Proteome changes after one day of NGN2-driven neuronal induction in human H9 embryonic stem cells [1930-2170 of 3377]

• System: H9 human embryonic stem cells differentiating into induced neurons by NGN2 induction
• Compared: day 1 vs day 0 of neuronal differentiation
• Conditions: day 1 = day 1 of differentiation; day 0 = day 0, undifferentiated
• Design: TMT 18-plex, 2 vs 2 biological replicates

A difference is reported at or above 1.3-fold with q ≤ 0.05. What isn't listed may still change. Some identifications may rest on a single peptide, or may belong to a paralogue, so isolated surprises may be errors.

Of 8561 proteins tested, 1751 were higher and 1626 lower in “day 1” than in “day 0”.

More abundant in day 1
symbol,name,fold,same_direction_in
RACGAP1,Rac GTPase-activating protein 1,1.6×,2/2
PREP,Prolyl endopeptidase,1.6×,2/2
STARD4,StAR-related lipid transfer protein 4,1.6×,2/2
RANBP9,Ran-binding protein 9,1.6×,2/2
CCNQ,Cyclin-Q,1.6×,2/2
ARHGAP28,Rho GTPase-activating protein 28,1.6×,2/2
TCF12,Transcription factor 12,1.6×,2/2
PTPN6,Tyrosine-protein phosphatase non-receptor type 6,1.6×,2/2
EVL,Ena/VASP-like protein,1.6×,2/2
TP53BP1,TP53-binding protein 1,1.6×,2/2
SLC35A1,CMP-sialic acid transporter,1.6×,2/2
YOD1,Ubiquitin thioesterase OTU1,1.6×,2/2
STXBP1,Syntaxin-binding protein 1,1.6×,2/2
ARHGAP44,Rho GTPase-activating protein 44,1.6×,2/2
ERP44,Endoplasmic reticulum resident protein 44,1.6×,2/2
CAMK4,Calcium/calmodulin-dependent protein kinase type IV,1.6×,2/2
SETD5,Histone-lysine N-methyltransferase SETD5,1.6×,2/2
TNFAIP3,Tumor necrosis factor alpha-induced protein 3,1.6×,2/2
ELAC1,Zinc phosphodiesterase ELAC protein 1,1.6×,2/2
HYCC2,Hyccin 2,1.6×,2/2
PTS,6-pyruvoyl tetrahydrobiopterin synthase,1.6×,2/2
ALDH6A1,"Methylmalonate-semialdehyde/malonate-semialdehyde dehydrogenase [acylating], mitochondrial",1.6×,2/2
TPT1,Translationally-controlled tumor protein,1.6×,2/2
TMED9,Transmembrane emp24 domain-containing protein 9,1.6×,2/2
TIMM21,Mitochondrial import inner membrane translocase subunit Tim21,1.6×,2/2
SDCBP,Syntenin-1,1.6×,2/2
ARHGEF17,Rho guanine nucleotide exchange factor 17,1.6×,2/2
FAM3A,Protein FAM3A,1.6×,2/2
ADAM11,Disintegrin and metalloproteinase domain-containing protein 11,1.6×,2/2
SDHAF2,"Succinate dehydrogenase assembly factor 2, mitochondrial",1.6×,2/2
HEPH,Hephaestin,1.6×,2/2
ERCC1,DNA excision repair protein ERCC-1,1.6×,2/2
SEMA5B,Semaphorin-5B,1.6×,2/2
CUTA,Protein CutA,1.6×,2/2
GLI3,Transcriptional activator GLI3,1.6×,2/2
TST,Thiosulfate sulfurtransferase,1.6×,2/2
TRIM22,E3 ubiquitin-protein ligase TRIM22,1.6×,2/2
GFRA3,GDNF family receptor alpha-3,1.6×,2/2
RNASEL,2-5A-dependent ribonuclease,1.6×,2/2
ERBIN,Erbin,1.6×,2/2
ROPN1L,Ropporin-1-like protein,1.6×,2/2
PPP1CB,Serine/threonine-protein phosphatase PP1-beta catalytic subunit,1.6×,2/2
FES,Tyrosine-protein kinase Fes/Fps,1.6×,2/2
ATXN7L3B,Ataxin-7-like protein 3B,1.6×,2/2
MTMR10,Myotubularin-related protein 10,1.6×,2/2
TMOD2,Tropomodulin-2,1.6×,2/2
NFYC,Nuclear transcription factor Y subunit gamma,1.6×,2/2
PSMD9,26S proteasome non-ATPase regulatory subunit 9,1.6×,2/2
CCNF,Cyclin-F,1.6×,2/2
USP47,Ubiquitin carboxyl-terminal hydrolase 47,1.6×,2/2
AIP,AH receptor-interacting protein,1.6×,2/2
ZNF641,Zinc finger protein 641,1.6×,2/2
TTC13,Tetratricopeptide repeat protein 13,1.6×,2/2
LNPEP,Leucyl-cystinyl aminopeptidase,1.6×,2/2
MYL6,Myosin light polypeptide 6,1.6×,2/2
TYK2,Non-receptor tyrosine-protein kinase TYK2,1.6×,2/2
TDRD7,Tudor domain-containing protein 7,1.6×,2/2
OSBPL6,Oxysterol-binding protein-related protein 6,1.6×,2/2
TMEM33,Transmembrane protein 33,1.6×,2/2
SMURF2,E3 ubiquitin-protein ligase SMURF2,1.5×,2/2
ANKRD13A,Ankyrin repeat domain-containing protein 13A,1.5×,2/2
EXT2,Exostosin-2,1.5×,2/2
RRAGA,Ras-related GTP-binding protein A,1.5×,2/2
CORO2A,Coronin-2A,1.5×,2/2
CCDC73,Coiled-coil domain-containing protein 73,1.5×,2/2
HOOK3,Protein Hook homolog 3,1.5×,2/2
PLXNA3,Plexin-A3,1.5×,2/2
CTNND1,Catenin delta-1,1.5×,2/2
HYPK,Huntingtin-interacting protein K,1.5×,2/2
FAM91A1,Protein FAM91A1,1.5×,2/2
ADCY3,Adenylate cyclase type 3,1.5×,2/2
ZSWIM8,Zinc finger SWIM domain-containing protein 8,1.5×,2/2
IGSF3,Immunoglobulin superfamily member 3,1.5×,2/2
CTDNEP1,CTD nuclear envelope phosphatase 1,1.5×,2/2
DLAT,"Dihydrolipoyllysine-residue acetyltransferase component of pyruvate dehydrogenase complex, mitochondrial",1.5×,2/2
MPLKIP,M-phase-specific PLK1-interacting protein,1.5×,2/2
CLGN,Calmegin,1.5×,2/2
STK39,STE20/SPS1-related proline-alanine-rich protein kinase,1.5×,2/2
ARMC5,Armadillo repeat-containing protein 5,1.5×,2/2
ATP7A,Copper-transporting ATPase 1,1.5×,2/2
UBR1,E3 ubiquitin-protein ligase UBR1,1.5×,2/2
OGDH,2-oxoglutarate dehydrogenase complex component E1,1.5×,2/2
SPPL3,Signal peptide peptidase-like 3,1.5×,2/2
CSPG4,Chondroitin sulfate proteoglycan 4,1.5×,2/2
NCEH1,Neutral cholesterol ester hydrolase 1,1.5×,2/2
PPP1R12B,Protein phosphatase 1 regulatory subunit 12B,1.5×,2/2
BRWD3,Bromodomain and WD repeat-containing protein 3,1.5×,2/2
ANXA5,Annexin A5,1.5×,2/2
RAB11A,Ras-related protein Rab-11A,1.5×,2/2
EFR3A,Protein EFR3 homolog A,1.5×,2/2
SLC25A52,Mitochondrial nicotinamide adenine dinucleotide transporter SLC25A52,1.5×,2/2
DPYD,Dihydropyrimidine dehydrogenase [NADP(+)],1.5×,2/2
NOCT,Nocturnin,1.5×,2/2
PFKFB3,"6-phosphofructo-2-kinase/fructose-2,6-bisphosphatase 3",1.5×,2/2
TUBA1C,Tubulin alpha-1C chain,1.5×,2/2
TANC1,Protein TANC1,1.5×,2/2
PJA2,E3 ubiquitin-protein ligase Praja-2,1.5×,2/2
UBL3,Ubiquitin-like protein 3,1.5×,2/2
CACNB3,Voltage-dependent L-type calcium channel subunit beta-3,1.5×,2/2
SIGMAR1,Sigma non-opioid intracellular receptor 1,1.5×,2/2
DENND2A,DENN domain-containing protein 2A,1.5×,2/2
PPAT,Amidophosphoribosyltransferase,1.5×,2/2
PPP1R3F,Protein phosphatase 1 regulatory subunit 3F,1.5×,2/2
GBE1,"1,4-alpha-glucan-branching enzyme",1.5×,2/2
SMAP2,Stromal membrane-associated protein 2,1.5×,2/2
HSD17B12,Very-long-chain 3-oxoacyl-CoA reductase,1.5×,2/2
BCKDHB,"2-oxoisovalerate dehydrogenase subunit beta, mitochondrial",1.5×,2/2
ALG9,"Alpha-1,2-mannosyltransferase ALG9",1.5×,2/2
ZNF449,Zinc finger protein 449,1.5×,2/2
TEAD1,Transcriptional enhancer factor TEF-1,1.5×,2/2
MAN1A2,"Mannosyl-oligosaccharide 1,2-alpha-mannosidase IB",1.5×,2/2
PCDH18,Protocadherin-18,1.5×,2/2
GGNBP2,Gametogenetin-binding protein 2,1.5×,2/2
ARHGAP11A,Rho GTPase-activating protein 11A,1.5×,2/2
RB1,Retinoblastoma-associated protein,1.5×,2/2
ARHGAP42,Rho GTPase-activating protein 42,1.5×,2/2
BPNT1,"3'(2'),5'-bisphosphate nucleotidase 1",1.5×,2/2
ABHD14A-ACY1,"ABHD14A-ACY1 readthrough, N-acyl-L-amino-acid amidohydrolase",1.5×,2/2
PTOV1,Prostate tumor-overexpressed gene 1 protein,1.5×,2/2
HEXIM1,Protein HEXIM1,1.5×,2/2
MPI,Mannose-6-phosphate isomerase,1.5×,2/2

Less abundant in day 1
symbol,protein,fold,same_direction_in
MPHOSPH6,M-phase phosphoprotein 6,1.5×,2/2
NDUFAF7,"Protein arginine methyltransferase NDUFAF7, mitochondrial",1.5×,2/2
WDR3,WD repeat-containing protein 3,1.5×,2/2
UTP14A,U3 small nucleolar RNA-associated protein 14 homolog A,1.5×,2/2
PPM1B,Protein phosphatase 1B,1.5×,2/2
MTO1,"5-taurinomethyluridine-[tRNA] synthase subunit MTO1, mitochondrial",1.5×,2/2
USP14,Ubiquitin carboxyl-terminal hydrolase 14,1.5×,2/2
MRPL12,Large ribosomal subunit protein bL12m,1.5×,2/2
EHBP1,EH domain-binding protein 1,1.5×,2/2
SNIP1,Smad nuclear-interacting protein 1,1.5×,2/2
ACTG1,"Isoform of P63261, Actin, cytoplasmic 2",1.5×,2/2
ALMS1,Centrosome-associated protein ALMS1,1.5×,2/2
RBMS2,"RNA-binding motif, single-stranded-interacting protein 2",1.5×,2/2
SDC4,Syndecan-4,1.5×,2/2
MACC1,Metastasis-associated in colon cancer protein 1,1.5×,2/2
RAD54B,DNA repair and recombination protein RAD54B,1.5×,2/2
UBE2J2,Ubiquitin-conjugating enzyme E2 J2,1.5×,2/2
RASAL2,Ras GTPase-activating protein nGAP,1.5×,2/2
EXO1,Exonuclease 1,1.5×,2/2
RTN4IP1,"NAD(P)H oxidoreductase RTN4IP1, mitochondrial",1.5×,2/2
B4GALT4,"Beta-1,4-galactosyltransferase 4",1.5×,2/2
ACIN1,"Isoform of Q9UKV3, Apoptotic chromatin condensation inducer in the nucleus",1.5×,2/2
SERBP1,SERPINE1 mRNA-binding protein 1,1.5×,2/2
KHDC4,KH homology domain-containing protein 4,1.5×,2/2
RITA1,RBPJ-interacting and tubulin-associated protein 1,1.5×,2/2
CFAP97,Cilia- and flagella-associated protein 97,1.5×,2/2
ATAT1,Alpha-tubulin N-acetyltransferase 1,1.5×,2/2
DEPDC1B,DEP domain-containing protein 1B,1.5×,2/2
EMSY,BRCA2-interacting transcriptional repressor EMSY,1.5×,2/2
RPL9,Large ribosomal subunit protein uL6,1.5×,2/2
BICRA,BRD4-interacting chromatin-remodeling complex-associated protein,1.5×,2/2
DENND11,DENN domain-containing protein 11,1.5×,2/2
MAP7,Ensconsin,1.5×,2/2
BPTF,Nucleosome-remodeling factor subunit BPTF,1.5×,2/2
SMPDL3B,Acid sphingomyelinase-like phosphodiesterase 3b,1.5×,2/2
TENT2,Poly(A) RNA polymerase GLD2,1.5×,2/2
ZNF670,Zinc finger protein 670,1.5×,2/2
RIGI,Antiviral innate immune response receptor RIG-I,1.5×,2/2
CCDC28A,Coiled-coil domain-containing protein 28A,1.5×,2/2
RCC2,Protein RCC2,1.5×,2/2
NUP188,Nucleoporin NUP188,1.5×,2/2
SNCG,Gamma-synuclein,1.5×,2/2
LLGL2,LLGL scribble cell polarity complex component 2,1.5×,2/2
LCP1,Plastin-2,1.5×,2/2
DNAJC2,DnaJ homolog subfamily C member 2,1.5×,2/2
IGF2BP2,Insulin-like growth factor 2 mRNA-binding protein 2,1.5×,2/2
TTC39C,Tetratricopeptide repeat protein 39C,1.5×,2/2
LENG1,Leukocyte receptor cluster member 1,1.5×,2/2
RRM2B,Ribonucleoside-diphosphate reductase subunit M2 B,1.5×,2/2
ANK1,Ankyrin-1,1.5×,2/2
CCAR2,Cell cycle and apoptosis regulator protein 2,1.5×,2/2
NEFH,Neurofilament heavy polypeptide,1.5×,2/2
RPAP2,Putative RNA polymerase II subunit B1 CTD phosphatase RPAP2,1.5×,2/2
RCC1,Regulator of chromosome condensation,1.5×,2/2
CWC22,Pre-mRNA-splicing factor CWC22 homolog,1.5×,2/2
TBC1D4,TBC1 domain family member 4,1.5×,2/2
ZNF845,Zinc finger protein 845,1.5×,2/2
PTPRG,Receptor-type tyrosine-protein phosphatase gamma,1.5×,2/2
NDUFAF2,NADH dehydrogenase [ubiquinone] 1 alpha subcomplex assembly factor 2,1.5×,2/2
PRPF3,U4/U6 small nuclear ribonucleoprotein Prp3,1.5×,2/2
PNMA8A,Paraneoplastic antigen-like protein 8A,1.5×,2/2
ZNF397,Zinc finger protein 397,1.4×,2/2
NOPCHAP1,NOP protein chaperone 1,1.4×,2/2
BCKDK,Branched-chain alpha-ketoacid dehydrogenase kinase,1.4×,2/2
COIL,Coilin,1.4×,2/2
SETD6,N-lysine methyltransferase SETD6,1.4×,2/2
SOX4,Transcription factor SOX-4,1.4×,2/2
DEPTOR,DEP domain-containing mTOR-interacting protein,1.4×,2/2
DDX31,ATP-dependent DNA helicase DDX31,1.4×,2/2
ZNF564,Zinc finger protein 564,1.4×,2/2
STK25,Serine/threonine-protein kinase 25,1.4×,2/2
KIF23,Kinesin-like protein KIF23,1.4×,2/2
KAT7,Histone acetyltransferase KAT7,1.4×,2/2
CASP8AP2,CASP8-associated protein 2,1.4×,2/2
FAM131B,Protein FAM131B,1.4×,2/2
NBEA,Neurobeachin,1.4×,2/2
ALKBH2,DNA oxidative demethylase ALKBH2,1.4×,2/2
NECTIN1,Nectin-1,1.4×,2/2
MNAT1,CDK-activating kinase assembly factor MAT1,1.4×,2/2
BARGIN,Bargin,1.4×,2/2
PDE5A,"cGMP-specific 3',5'-cyclic phosphodiesterase",1.4×,2/2
RNF169,E3 ubiquitin-protein ligase RNF169,1.4×,2/2
OSBPL10,Oxysterol-binding protein-related protein 10,1.4×,2/2
UCK1,Uridine-cytidine kinase 1,1.4×,2/2
LTV1,Protein LTV1 homolog,1.4×,2/2
TYSND1,Peroxisomal leader peptide-processing protease,1.4×,2/2
UTP3,Something about silencing protein 10,1.4×,2/2
NFATC2IP,NFATC2-interacting protein,1.4×,2/2
ZFC3H1,Zinc finger C3H1 domain-containing protein,1.4×,2/2
AAAS,Aladin,1.4×,2/2
SAP30BP,SAP30-binding protein,1.4×,2/2
NUP98,Nuclear pore complex protein Nup98-Nup96,1.4×,2/2
NLN,"Neurolysin, mitochondrial",1.4×,2/2
IFT52,Intraflagellar transport protein 52 homolog,1.4×,2/2
PDF,"Peptide deformylase, mitochondrial",1.4×,2/2
COX20,"Cytochrome c oxidase assembly protein COX20, mitochondrial",1.4×,2/2
PARP14,Protein mono-ADP-ribosyltransferase PARP14,1.4×,2/2
EMG1,Ribosomal RNA small subunit methyltransferase NEP1,1.4×,2/2
FKBP11,Peptidyl-prolyl cis-trans isomerase FKBP11,1.4×,2/2
ICE2,Little elongation complex subunit 2,1.4×,2/2
CDCA2,Cell division cycle-associated protein 2,1.4×,2/2
PLXNB1,Plexin-B1,1.4×,2/2
DCTPP1,dCTP pyrophosphatase 1,1.4×,2/2
CAMKK2,Calcium/calmodulin-dependent protein kinase kinase 2,1.4×,2/2
RRP1B,Ribosomal RNA processing protein 1 homolog B,1.4×,2/2
ABCF2,ATP-binding cassette sub-family F member 2,1.4×,2/2
PCDHA4,Protocadherin alpha-4,1.4×,2/2
PUS10,tRNA pseudouridine synthase Pus10,1.4×,2/2
IMMP2L,Mitochondrial inner membrane protease subunit 2,1.4×,2/2
BID,BH3-interacting domain death agonist,1.4×,2/2
PCGF2,Polycomb group RING finger protein 2,1.4×,2/2
NUP160,Nuclear pore complex protein Nup160,1.4×,2/2
PRMT5,Protein arginine N-methyltransferase 5,1.4×,2/2
KLHL7,Kelch-like protein 7,1.4×,2/2
CDK2AP1,Cyclin-dependent kinase 2-associated protein 1,1.4×,2/2
TRMT112,Multifunctional methyltransferase subunit TRM112-like protein,1.4×,2/2
MAP4K3,Mitogen-activated protein kinase kinase kinase kinase 3,1.4×,2/2
LENG8,Leukocyte receptor cluster member 8,1.4×,2/2
EDC4,Enhancer of mRNA-decapping protein 4,1.4×,2/2
DHX35,Probable ATP-dependent RNA helicase DHX35,1.4×,2/2